## Danio rerio sf3a2 Splicing factor 3A subunit 2

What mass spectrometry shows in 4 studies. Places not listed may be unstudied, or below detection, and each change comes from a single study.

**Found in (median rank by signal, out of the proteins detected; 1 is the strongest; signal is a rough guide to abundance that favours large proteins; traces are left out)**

PAC2 cells  rank 1700 of 6400 (1 study)
liver  rank 2300 of 5200 (1 study)
larval trunk  rank 2700 of 5700 (1 study)
atrium  rank 3200 of 5300 (1 study)
ventricle  rank 3100 of 5000 (1 study)